## Veillonella parvula pucD mutant versus wild type: spent-medium metabolites (HILIC negative mode)

Spent medium from Veillonella parvula SKV38 with a disrupted pucD gene was compared with that of the wild-type strain, both grown without drug in rich SK medium. The puc genes encode enzymes that break purines down through xanthine and urate. The mutant was made by inserting a chloramphenicol-resistance cassette.

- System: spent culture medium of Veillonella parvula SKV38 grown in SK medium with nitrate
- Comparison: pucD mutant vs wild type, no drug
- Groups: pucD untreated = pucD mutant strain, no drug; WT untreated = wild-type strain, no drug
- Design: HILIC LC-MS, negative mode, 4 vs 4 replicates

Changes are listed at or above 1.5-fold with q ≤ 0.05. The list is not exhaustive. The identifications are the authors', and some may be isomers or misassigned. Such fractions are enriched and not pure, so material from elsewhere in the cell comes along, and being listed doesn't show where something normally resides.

Of 83 compounds compared, 1 was higher and none lower in “pucD untreated” than in “WT untreated”.

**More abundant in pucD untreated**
- Uric acid  46-fold, 4/4 agree

Uric acid rises strongly (about 46-fold) in the mutant's medium. This points to a block in purine breakdown downstream of urate formation. The four replicates per condition are wells split from a single culture, not independent cultures.